Spindle pole body component SPC42 (SPC42), Saccharomyces cerevisiae

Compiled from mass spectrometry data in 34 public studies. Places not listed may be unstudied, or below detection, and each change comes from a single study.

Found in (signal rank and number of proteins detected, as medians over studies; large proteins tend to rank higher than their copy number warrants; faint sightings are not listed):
• cultured cells  no. 2200 of 3900 (29 studies, middle half 1600 to 2600)

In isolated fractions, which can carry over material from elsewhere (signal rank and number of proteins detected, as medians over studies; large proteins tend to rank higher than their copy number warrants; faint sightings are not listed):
• cultured cells, chromatin  no. 430 of 4300 (2 studies, 270 to 590)
• cultured cells, 6,000 g pellet  no. 780 of 4000 (1 study)
• cultured cells, crude membranes  no. 930 of 3500 (1 study)

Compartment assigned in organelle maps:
• nuclear envelope  yeast cells

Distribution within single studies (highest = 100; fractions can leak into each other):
• fractions of cultured cells: ER membranes, Rtn1 immunoisolation 100, crude membranes 78, whole 61, carbonate-washed membranes 21
• fractions of cultured cells: 6,000 g pellet 100, 3,000 g pellet 44, 1,000 g pellet 19, 12,000 g pellet 19

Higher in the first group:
• Saccharomyces cerevisiae chemostat cultures at dilution rate 0.2 per hour | nitrogen limitation (C/N 30) vs carbon limitation | 1.4× (n=2)
• Saccharomyces cerevisiae chemostat cultures at dilution rate 0.2 per hour | nitrogen limitation (C/N 50) vs carbon limitation | 1.6× (n=2)
• diploid SK1 budding yeast cells | 10 h vs 0 h in sporulation medium | 2.2× (n=3)

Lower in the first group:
• wild-type Saccharomyces cerevisiae cells grown in SCD medium | tunicamycin (4 h) vs untreated | 2× (n=4)
• chromatin fraction of alpha-factor G1-arrested Saccharomyces cerevisiae cells | Zeocin vs untreated, in wild-type cells | 2.8× (n=3)
• diploid SK1 budding yeast cells | ndt80 deletion vs wild type, both at 10 h in sporulation medium | 2.5× (n=3)
• Saccharomyces cerevisiae cells | PAN3 deletion vs wild type | 1.9× (n=4)

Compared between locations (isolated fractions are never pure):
• Saccharomyces cerevisiae cells expressing Elo3 bait grown in SCD complete medium | Elo3-isolated ER membranes vs whole cell lysate | 2.5× lower (n=3)
• Saccharomyces cerevisiae cells expressing Rtn1 bait grown in SCD complete medium | Rtn1-isolated ER membranes vs whole cell lysate | 2.1× lower (n=3)

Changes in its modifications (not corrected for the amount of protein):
• S213 phosphorylation (P36094): Saccharomyces cerevisiae wild-type cells grown in synthetic dextrose complete medium | nitrogen starvation vs exponential growth, wild type | 1.6× higher (n=6)
• T357 phosphorylation (P36094): W303 Saccharomyces cerevisiae cells synchronized in G1 with alpha factor and released | nocodazole mitotic arrest (90 min) vs early S-phase (30 min) after release from G1 | 1.5× higher (n=3)
• T357 phosphorylation (P36094): Saccharomyces cerevisiae BY4741 cells | starvation vs exponential growth | 2× lower (n=2)
• T6 phosphorylation (P36094): Saccharomyces cerevisiae cells grown in synthetic dextrose complete medium | rim15 deletion vs wild type, both treated with rapamycin for 1 h | 2.3× lower (n=3)